ARHGAP1, Rho GTPase-activating protein 1 in Homo sapiens [Q07960] (entries 1 to 296 of 1186)

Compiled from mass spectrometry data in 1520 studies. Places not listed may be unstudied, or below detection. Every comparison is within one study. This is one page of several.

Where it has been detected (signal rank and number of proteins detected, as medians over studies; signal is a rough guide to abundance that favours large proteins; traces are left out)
osteoblasts	rank 120 of 7100 (1 study)
iPSC-derived retinal pigment epithelium	rank 190 of 7600 (1 study)
retinal pigment epithelium	rank 210 of 7100 (1 study)
cultured adipocytes	rank 210 of 6000 (1 study)
TT cells	rank 300 of 8100 (1 study)
bile duct	rank 230 of 4600 (1 study)
skin mast cells	rank 190 of 2900 (1 study)
organotypic epidermis	rank 300 of 6700 (1 study)
infrarenal aorta	rank 180 of 2300 (1 study)
cholangiocytes	rank 330 of 7500 (1 study)
brown adipocytes	rank 220 of 3100 (1 study)
cancer-associated fibroblasts	rank 330 of 6700 (2 studies, 250 to 410)
AML blasts	rank 300 of 5800 (2 studies, 200 to 410)
platelets	rank 230 of 3100 (7 studies, 160 to 800)
paraganglioma	rank 240 of 3500 (1 study)
coronary artery smooth muscle cells	rank 250 of 3600 (2 studies, 210 to 280)
monocytes (Homo sapiens with Zika virus)	rank 230 of 2800 (1 study)
iPSC-derived cardioids	rank 290 of 4600 (1 study)
Tig120 fibroblasts	rank 250 of 3500 (1 study)
gingival crevicular fluid (Homo sapiens with microbial community)	rank 220 of 2500 (1 study)
adipose tissue mast cells	rank 240 of 3000 (1 study)
bone marrow stromal cells	rank 230 of 2800 (2 studies, 220 to 250)
dental pulp stem cells	rank 290 of 4400 (1 study)
gingival fibroblasts (Homo sapiens with Human alphaherpesvirus 1)	rank 330 of 5200 (1 study)
podocytes	rank 240 of 2700 (2 studies, 170 to 300)
blood platelets	rank 240 of 2600 (4 studies, 160 to 450)
RCC4 cells	rank 370 of 6300 (1 study)
HFF-1 cells (Homo sapiens with Monkeypox virus)	rank 260 of 3000 (1 study)
mammary epithelial and breast cancer cell lines	rank 310 of 4300 (1 study)
giant cell tumor of bone cells	rank 400 of 7000 (1 study)
EOL-1 cells	rank 380 of 5900 (1 study)
Merkel cell carcinoma xenograft tumor (Homo sapiens with Mus musculus)	rank 510 of 11000 (1 study)
OCI-AML3 cells	rank 330 of 4300 (3 studies, 190 to 390)
OKF6/TERT1 cells	rank 320 of 4100 (1 study)
thoracic aorta	rank 410 of 6800 (1 study)
A-498 cells	rank 370 of 5300 (2 studies, 350 to 390)
left atrium	rank 370 of 5300 (1 study)
neutrophils	rank 280 of 3100 (4 studies, 220 to 290)
carotid artery	rank 240 of 2200 (1 study)
MV4-11 cells	rank 410 of 6300 (6 studies, 370 to 1000)
bronchial epithelial cells (Homo sapiens with Severe acute respiratory syndrome-related coronavirus)	rank 390 of 5400 (1 study)
SGBS preadipocytes	rank 270 of 2600 (1 study)
SK-MEL-147 cells	rank 480 of 8000 (1 study)
epithelial cells	rank 290 of 2900 (1 study)
placenta barrier model	rank 470 of 7000 (1 study)
OCI-AML2 cells	rank 400 of 5200 (2 studies, 390 to 420)
ML-2 cells	rank 420 of 5800 (1 study)
pheochromocytoma cells	rank 340 of 3600 (1 study)
lung tumor	rank 390 of 4700 (5 studies, 350 to 700)
femoral artery	rank 340 of 3600 (1 study)
carotid atherosclerotic plaque	rank 310 of 3000 (2 studies, 190 to 440)
cardiac organoids	rank 420 of 5200 (2 studies, 330 to 500)
SK-OV-3 cells	rank 390 of 4400 (4 studies, 270 to 840)
dermal fibroblasts	rank 430 of 5300 (10 studies, middle half 340 to 520)
lentoid bodies	rank 560 of 8700 (1 study)
hepatic stellate cells	rank 480 of 6400 (1 study)
SKOV3-IP1 cells	rank 470 of 6300 (1 study)
right atrium	rank 440 of 5200 (2 studies, 400 to 480)
glomeruli	rank 370 of 3800 (2 studies, 320 to 420)
BxPC-3 cells	rank 350 of 3300 (3 studies, 350 to 930)
bronchial epithelial cells (Homo sapiens with Severe acute respiratory syndrome coronavirus 2)	rank 440 of 5400 (1 study)
HFF-1 cells	rank 420 of 4700 (4 studies, 230 to 600)
umbilical artery	rank 140 of 500 (1 study)
pancreatic tumor stroma	rank 270 of 1900 (1 study)
blood neutrophils	rank 360 of 3500 (10 studies, middle half 330 to 500)
urinary bladder	rank 340 of 3100 (2 studies, 230 to 460)
pancreatic tumor epithelium	rank 350 of 3200 (1 study)
skin-derived mast cells	rank 400 of 4100 (1 study)
KGN cells	rank 400 of 4100 (3 studies, 230 to 480)
mesenchymal stem cells	rank 440 of 4800 (4 studies, 280 to 750)
MKL-1 cells (Homo sapiens with Merkel cell polyomavirus)	rank 400 of 3900 (1 study)
ME-1 cells	rank 480 of 5800 (1 study)
bone marrow mesenchymal stem cells	rank 400 of 4000 (3 studies, 380 to 470)
ovarian tumor	rank 540 of 7300 (3 studies, 530 to 740)
head and neck squamous cell carcinoma tumor	rank 610 of 9200 (1 study)
limbal epithelial stem cells	rank 410 of 4100 (1 study)
EGI-1 cells	rank 490 of 5800 (1 study)
MUTZ-3 cells	rank 420 of 4200 (1 study)
MRC-5 cells (Homo sapiens with Simian adenovirus Y25 with Severe acute respiratory syndrome coronavirus 2)	rank 500 of 5900 (1 study)
naive pluripotent stem cells	rank 430 of 4300 (1 study)
gastric cancer cell lines	rank 560 of 7500 (1 study)
exocrine pancreas parenchyma	rank 320 of 2500 (1 study)
MDA-MB-415 cells	rank 410 of 4000 (1 study)
pancreatic tumor	rank 470 of 5100 (4 studies, 290 to 530)
IMR-90 cells	rank 570 of 7500 (1 study)
foreskin fibroblasts	rank 360 of 3000 (3 studies, 190 to 610)
melanoma	rank 560 of 7300 (3 studies, 450 to 1100)
kidney tubular epithelial cells	rank 640 of 9200 (1 study)
leukemic stem/progenitor cells	rank 590 of 7800 (1 study)
mature monocyte-derived dendritic cells (Homo sapiens with human herpesvirus 2)	rank 420 of 3800 (1 study)
MM6 cells	rank 530 of 5900 (1 study)
olfactory neuroepithelial cells	rank 370 of 2900 (1 study)
colon mucosa	rank 420 of 3700 (4 studies, 310 to 700)
NIH:OVCAR-3 cells	rank 490 of 4900 (1 study)
iPSC-derived cardiac cells	rank 580 of 6800 (1 study)
pancreatic stroma	rank 310 of 2000 (1 study)
menstrual blood-derived mesenchymal stem cells	rank 250 of 1300 (1 study)
liver metastasis	rank 600 of 7000 (1 study)
monocytes	rank 390 of 2900 (4 studies, 220 to 420)
ABC-1 cells	rank 420 of 3300 (1 study)
peripheral blood mononuclear cells	rank 560 of 5900 (5 studies, 470 to 790)
WI-38 cells	rank 360 of 2500 (1 study)
peripheral blood AML blasts	rank 540 of 5500 (1 study)
skin fibroblasts	rank 460 of 4100 (9 studies, middle half 330 to 580)
colorectal tumor	rank 460 of 4000 (5 studies, 240 to 700)
T47D cells	rank 470 of 4300 (8 studies, middle half 350 to 710)
bone marrow mesenchymal progenitor cells	rank 430 of 3500 (1 study)
peripheral blood leukemia cells	rank 550 of 5600 (3 studies, 460 to 550)
OE19 cells	rank 420 of 3200 (1 study)
dermal lymphatic endothelial cells	rank 500 of 4600 (1 study)
monocyte-derived mature dendritic cells (Homo sapiens with Human alphaherpesvirus 1)	rank 460 of 3900 (1 study)
vertebra bone marrow	rank 540 of 5400 (1 study)
Mono-Mac-6 cells	rank 570 of 6000 (1 study)
fibroblastic foci	rank 330 of 2000 (2 studies, 320 to 350)
left ventricle myocardium	rank 390 of 2700 (2 studies, 350 to 440)
hTERT RPE-1 cells	rank 630 of 7100 (3 studies, 480 to 640)
occipital artery	rank 490 of 4200 (1 study)
articular chondrocytes	rank 480 of 4000 (2 studies, 310 to 640)
skeletal muscle myotubes	rank 440 of 3400 (2 studies, 340 to 550)
monocyte-derived mature dendritic cells (Homo sapiens with Human alphaherpesvirus 2)	rank 470 of 3900 (1 study)
BLM cells	rank 670 of 7700 (1 study)
adipose-derived stem cells	rank 420 of 3100 (1 study)
MNT-1 cells	rank 580 of 5800 (2 studies, 390 to 770)
Ewing sarcoma cells	rank 650 of 7300 (1 study)
2-cell embryo	rank 600 of 6100 (1 study)
synovial fibroblasts	rank 490 of 4100 (2 studies, 330 to 640)
monocyte-derived mature dendritic cells	rank 480 of 3900 (1 study)
ARPE-19 cells	rank 620 of 6600 (2 studies, 400 to 850)
adrenal medulla	rank 380 of 2400 (1 study)
HFFF2 cells	rank 630 of 6700 (1 study)
SK-MEL-2 cells	rank 630 of 6600 (1 study)
SKM-1 cells	rank 610 of 6000 (1 study)
prostate cancer organoids	rank 660 of 7100 (1 study)
temporal cortex	rank 540 of 4800 (2 studies, 460 to 630)
bone marrow stromal stem cells	rank 480 of 3700 (1 study)
aortic smooth muscle cells	rank 570 of 5300 (1 study)
cardiac microtissue	rank 460 of 3300 (1 study)
ovarian carcinoma	rank 530 of 4400 (1 study)
BT-474 cells	rank 610 of 5800 (4 studies, 470 to 2200)
BJ-5ta cells	rank 640 of 6400 (1 study)
germinal vesicle oocytes	rank 630 of 6000 (1 study)
intestinal epithelial cell monolayers	rank 600 of 5500 (1 study)
bone marrow mesenchymal stromal cells	rank 560 of 4800 (2 studies, 370 to 760)
cardiac fibroblasts	rank 460 of 3200 (2 studies, 380 to 530)
skin organoid epidermis	rank 680 of 7100 (1 study)
synovial membrane	rank 680 of 7000 (1 study)
SET-2 cells	rank 630 of 5900 (1 study)
MOLM-13 cells	rank 630 of 5800 (3 studies, 540 to 880)
pleura	rank 620 of 5500 (1 study)
iPSC-derived cardiomyocytes	rank 560 of 4600 (8 studies, middle half 270 to 750)
MRC-5 cells	rank 500 of 3500 (3 studies, 360 to 500)
THP-1 macrophages	rank 580 of 4800 (9 studies, middle half 500 to 870)
mature monocyte-derived dendritic cells	rank 520 of 3800 (1 study)
dermal microvascular endothelial cells	rank 690 of 6700 (2 studies, 600 to 780)
colon	rank 560 of 4300 (9 studies, middle half 480 to 610)
N/TERT keratinocytes	rank 580 of 4700 (1 study)
mobilized peripheral blood CD34+ cells	rank 770 of 8300 (1 study)
cytotrophoblast progenitor cells	rank 460 of 2900 (1 study)
CHME3 cells	rank 520 of 3800 (1 study)
MCF7 and T47D cells	rank 740 of 7400 (1 study)
dermis	rank 430 of 2500 (2 studies, 370 to 490)
glioblastoma tumor	rank 480 of 3100 (1 study)
SW1990 cells	rank 720 of 7000 (1 study)
skin	rank 490 of 3200 (12 studies, middle half 390 to 640)
THP-1 cells (Homo sapiens with Semliki Forest virus)	rank 610 of 4900 (1 study)
ovarian clear cell carcinoma cells	rank 680 of 6100 (1 study)
esophageal epithelium	rank 430 of 2500 (1 study)
tumor	rank 690 of 6200 (1 study)
WaGa cells (Homo sapiens with Merkel cell polyomavirus)	rank 570 of 4200 (1 study)
HCCLM3 cells	rank 670 of 5800 (1 study)
temporal artery	rank 570 of 4200 (1 study)
A549 cells (Homo sapiens with Influenza B virus)	rank 640 of 5300 (1 study)
HFF-1 cells (Homo sapiens with Human betaherpesvirus 5)	rank 630 of 5100 (1 study)
GAMG cells	rank 740 of 7000 (2 studies, 730 to 740)
U-87 MG cells	rank 640 of 5200 (4 studies, 420 to 1100)
mature monocyte-derived dendritic cells (Homo sapiens with human herpesvirus 1)	rank 540 of 3800 (1 study)
HFFF-TERT fibroblasts	rank 730 of 6900 (2 studies, 700 to 770)
amygdala	rank 370 of 1700 (1 study)
chronic lymphocytic leukemia cells	rank 550 of 3800 (3 studies, 460 to 950)
Mast97 cells	rank 830 of 8700 (1 study)
aortic valve	rank 560 of 3800 (1 study)
pelvis bone marrow	rank 660 of 5500 (1 study)
pancreatic β-like cell spheroids	rank 440 of 2400 (1 study)
pericytes	rank 730 of 6500 (1 study)
NCI-H292 cells	rank 410 of 2000 (1 study)
stem cell-derived cardiomyocyte aggregates	rank 570 of 4000 (1 study)
H292 cells	rank 370 of 1700 (1 study)
DAOY cells	rank 700 of 5900 (2 studies, 480 to 910)
pancreatic ductal adenocarcinoma xenograft (Homo sapiens with Mus musculus)	rank 480 of 2800 (1 study)
AML cells	rank 690 of 5800 (4 studies, 620 to 720)
leukocytes	rank 270 of 880 (1 study)
hTERT-BJ-5ta fibroblasts	rank 440 of 2300 (1 study)
liver sinusoidal endothelial cells	rank 750 of 6800 (1 study)
SD-1 cells	rank 690 of 5700 (1 study)
oocytes	rank 400 of 1900 (1 study)
breast tumor	rank 520 of 3200 (9 studies, middle half 500 to 640)
iris	rank 480 of 2800 (1 study)
gastric tumor stroma	rank 360 of 1500 (1 study)
mitral valve	rank 400 of 1900 (2 studies, 300 to 500)
thyroid gland	rank 580 of 4000 (3 studies, 230 to 670)
left ventricle	rank 660 of 5000 (5 studies, 460 to 750)
pancreatic neuroendocrine neoplasm	rank 780 of 7000 (1 study)
HFFF-TERT fibroblasts (Homo sapiens with human cytomegalovirus)	rank 710 of 5800 (1 study)
H441 cells	rank 810 of 7600 (3 studies, 620 to 1400)
medulloblastoma tumor	rank 850 of 8300 (1 study)
breast	rank 480 of 2600 (5 studies, 390 to 870)
MFM223 and MDA-MB-231 cells	rank 780 of 6900 (1 study)
HCC1937 cells	rank 600 of 4100 (1 study)
HFF cells infected with parasites (Toxoplasma gondii with Homo sapiens)	rank 600 of 4000 (1 study)
CD34+ bone marrow cells	rank 600 of 4100 (1 study)
glomerulus	rank 380 of 1600 (6 studies, 220 to 440)
iPSC-derived myoblasts	rank 720 of 5700 (1 study)
valve interstitial cells	rank 830 of 7600 (1 study)
premotor cortex	rank 580 of 3700 (1 study)
RPE1 cells	rank 530 of 3000 (5 studies, 470 to 1300)
testicular peritubular cells	rank 480 of 2600 (2 studies, 460 to 510)
HFFF-TERT fibroblasts (Homo sapiens with Vaccinia virus)	rank 800 of 6900 (2 studies, 720 to 870)
medulloblastoma	rank 840 of 7700 (2 studies, 820 to 860)
Caki-1 cells	rank 450 of 2200 (3 studies, 390 to 850)
low-density neutrophils	rank 550 of 3200 (1 study)
iPSC-derived endothelial cells	rank 790 of 6700 (1 study)
adrenal gland	rank 770 of 6300 (3 studies, 690 to 820)
NCI-H1975 cells	rank 720 of 5500 (2 studies, 600 to 840)
MAST109 cells	rank 910 of 8700 (1 study)
OVSAHO cells	rank 690 of 5000 (1 study)
brain	rank 670 of 4700 (5 studies, 480 to 1200)
spleen	rank 560 of 3200 (1 study)
mammary gland	rank 300 of 950 (1 study)
metastatic tumor	rank 450 of 2100 (1 study)
OVCAR-3 cells	rank 850 of 7300 (3 studies, 800 to 950)
AsPC-1 cells	rank 620 of 4000 (3 studies, 520 to 660)
sputum	rank 470 of 2200 (2 studies, 460 to 470)
COR-L24 cells	rank 910 of 8500 (1 study)
ACHN cells	rank 580 of 3400 (1 study)
EA.hy926 cells	rank 880 of 7900 (2 studies, 780 to 980)
NT2-D1 cells	rank 690 of 4800 (1 study)
RS4;11 cells	rank 760 of 5800 (1 study)
differentiated neural progenitor cells	rank 770 of 5900 (1 study)
A549 cells (Homo sapiens with Influenza A virus)	rank 840 of 7100 (4 studies, 670 to 3300)
MM.1S cells	rank 760 of 5600 (8 studies, middle half 510 to 1000)
bladder cancer cell lines	rank 700 of 4900 (1 study)
blood serum	rank 370 of 1300 (1 study)
LP-1 cells	rank 910 of 8100 (1 study)
THP-1 cells (Homo sapiens with Mycobacterium marinum)	rank 560 of 3100 (1 study)
SIG-M5 cells	rank 780 of 5800 (1 study)
lung adenocarcinoma cells	rank 860 of 7100 (2 studies, 660 to 1100)
HGEK-16 gingival keratinocytes (Homo sapiens with Aggregatibacter actinomycetemcomitans)	rank 590 of 3300 (1 study)
HPAF-II cells	rank 530 of 2700 (3 studies, 440 to 760)
CD34+ hematopoietic stem/progenitor cells	rank 850 of 7000 (1 study)
Calu-3 cells (Homo sapiens with Severe acute respiratory syndrome coronavirus 2)	rank 880 of 7400 (4 studies, 420 to 1000)
keratinocytes	rank 660 of 4100 (6 studies, 260 to 1000)
HGEK-16 gingival keratinocytes (Homo sapiens with Aggregatibacter aphrophilus)	rank 590 of 3300 (1 study)
SaOS-2 cells	rank 760 of 5400 (2 studies)
patient-derived tumoroids	rank 840 of 6600 (1 study)
Caki-2 cells	rank 600 of 3300 (1 study)
placental villi (Homo sapiens with Zika virus)	rank 590 of 3200 (1 study)
pericytes (Homo sapiens with Human immunodeficiency virus 1 with Severe acute respiratory syndrome coronavirus 2)	rank 840 of 6500 (1 study)
cerebral cortex	rank 780 of 5500 (5 studies, 620 to 980)
mesangial cells	rank 870 of 6800 (1 study)
myospheres	rank 520 of 2500 (1 study)
meibomian gland carcinoma cells	rank 640 of 3800 (1 study)
pelvis	rank 780 of 5400 (1 study)
A431 cells	rank 830 of 6200 (4 studies, 550 to 2300)
liver spheroids	rank 810 of 5900 (1 study)
A673 cells	rank 810 of 5900 (2 studies, 790 to 840)
pancreatic islets	rank 720 of 4700 (3 studies, 290 to 750)
fibroblasts (Homo sapiens with Human betaherpesvirus 5)	rank 880 of 6900 (1 study)
prefrontal cortex	rank 750 of 5000 (2 studies, 530 to 970)
bone marrow leukemic blasts	rank 500 of 2200 (1 study)
OCI-AML5 cells	rank 820 of 5900 (1 study)
colorectal cancer organoids	rank 840 of 6200 (3 studies, 540 to 1200)
lymphoblastoid cells	rank 640 of 3600 (2 studies, 460 to 830)
neural retina	rank 310 of 810 (1 study)
CD4+CCR6+ T cells	rank 760 of 5000 (1 study)
PL-21 cells	rank 820 of 5700 (1 study)
mural thrombus	rank 450 of 1700 (1 study)
cancer cell lines	rank 910 of 6900 (2 studies, 750 to 1100)
osteosarcoma cells	rank 920 of 7100 (1 study)
THP-1 cells	rank 730 of 4400 (19 studies, middle half 600 to 1000)
HT-29 cells	rank 920 of 7100 (6 studies, 890 to 2400)
HepAD38 cells	rank 720 of 4400 (1 study)
hippocampal graft (Homo sapiens with Mus musculus)	rank 950 of 7600 (1 study)
memory T cells	rank 810 of 5500 (1 study)
rectal cancer	rank 690 of 4000 (1 study)
appendix	rank 490 of 2000 (1 study)
myoblasts (Homo sapiens with Zika virus)	rank 630 of 3300 (1 study)
epidermis of skin equivalent	rank 660 of 3700 (1 study)
cartilage chondrocytes	rank 610 of 3100 (1 study)
subcutaneous adipose tissue	rank 610 of 3100 (4 studies, 520 to 730)
ovary	rank 660 of 3600 (2 studies, 620 to 710)
vertebra	rank 830 of 5700 (1 study)
epidermal keratinocytes	rank 600 of 2900 (3 studies, 510 to 1800)
BJ fibroblasts	rank 550 of 2500 (1 study)
interventricular septum	rank 820 of 5400 (1 study)
lymphoma cell lines	rank 1100 of 9100 (1 study)
exocrine pancreas	rank 850 of 5800 (2 studies, 820 to 880)